**Putative WEB family protein At1g65010, chloroplastic (At1g65010) in Arabidopsis thaliana**

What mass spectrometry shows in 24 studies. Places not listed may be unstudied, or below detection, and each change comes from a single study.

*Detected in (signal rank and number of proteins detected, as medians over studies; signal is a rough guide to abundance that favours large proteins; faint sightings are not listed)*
- leaf epidermis	rank 1200 of 3700 (1 study)
- rosette	rank 1600 of 4000 (2 studies, 1500 to 1700)
- leaf	rank 1600 of 3500 (4 studies, 210 to 2800)
- leaf epidermis (Arabidopsis thaliana with Fusarium graminearum)	rank 1700 of 3600 (1 study)
- whole plant	rank 2100 of 4900 (3 studies, 1500 to 2800)
- root	rank 2400 of 6100 (2 studies, 2100 to 2700)
- seedling	rank 2200 of 5000 (9 studies, middle half 1100 to 2700)

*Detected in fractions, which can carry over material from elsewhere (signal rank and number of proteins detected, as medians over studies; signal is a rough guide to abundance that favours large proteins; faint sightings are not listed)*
- seedling, heat-stable proteome	rank 110 of 650 (1 study)

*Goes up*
- nitrogen starvation vs control with nitrogen, in atg5 knockout, in Arabidopsis thaliana plants: 3.9x (n=4)
- nitrogen starvation vs control with nitrogen, in atg8 nine-gene mutant, in Arabidopsis thaliana plants: 2x (n=4)

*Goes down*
- 24 h white light vs 0 h (etiolated), in whole seedlings of Arabidopsis thaliana Col-0 grown 3 days in the dark: 1.7x (n=3)
- 48 h white light vs 0 h (etiolated), in whole seedlings of Arabidopsis thaliana Col-0 grown 3 days in the dark: 1.6x (n=3)
- 72 h white light vs 0 h (etiolated), in whole seedlings of Arabidopsis thaliana Col-0 grown 3 days in the dark: 1.9x (n=3)
- 96 h white light vs 0 h (etiolated), in whole seedlings of Arabidopsis thaliana Col-0 grown 3 days in the dark: 1.7x (n=3)

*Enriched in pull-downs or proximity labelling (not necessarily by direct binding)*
- TurboID-YFP-LTI6b pull-down vs no-bait background control, in Col-0, in streptavidin pull-downs from 5-day-old Arabidopsis thaliana whole seedlings: quantified only in Col-0 LTI6b bait (n=3)
- TurboID-YFP-LTI6b pull-down vs no-bait background control, in cesa3je5, in streptavidin pull-downs from 5-day-old Arabidopsis thaliana whole seedlings: 660x (n=3)
- TurboID-YFP-LTI6b pull-down vs untagged Col-0 background, in streptavidin pull-downs from biotin-treated Col-0 seedlings expressing TurboID-YFP-LTI6b vs streptavidin pull-downs from biotin-treated Col-0 seedlings without TurboID construct: quantified only in LTI6b in Col-0 (n=3)
- TurboID-YFP-LTI6b pull-down vs untagged rhm1-1 background, in streptavidin pull-downs from biotin-treated rhm1-1 mutant seedlings expressing TurboID-YFP-LTI6b vs streptavidin pull-downs from biotin-treated rhm1-1 mutant seedlings without TurboID construct: quantified only in LTI6b in rhm1-1 (n=3)
- TurboID-YFP-REM1.2 vs Col-0 without TurboID, both in control medium, in streptavidin pull-downs of biotinylated proteins from five-day-old Arabidopsis thaliana seedlings: quantified only in REM1.2 control (n=3)
- TurboID-ROP6 pull-down vs TurboID-YFP alone, both mock-treated, in streptavidin pull-downs from 7-day-old Arabidopsis thaliana seedlings expressing TurboID-Venus-ROP6 vs streptavidin pull-downs from 7-day-old Arabidopsis thaliana seedlings expressing TurboID-YFP: 5.4x (n=3)
- TurboID-ROP6 pull-down vs TurboID-YFP alone, both IAA-treated, in streptavidin pull-downs from 7-day-old Arabidopsis thaliana seedlings expressing TurboID-Venus-ROP6 vs streptavidin pull-downs from 7-day-old Arabidopsis thaliana seedlings expressing TurboID-YFP: 3.9x (n=3)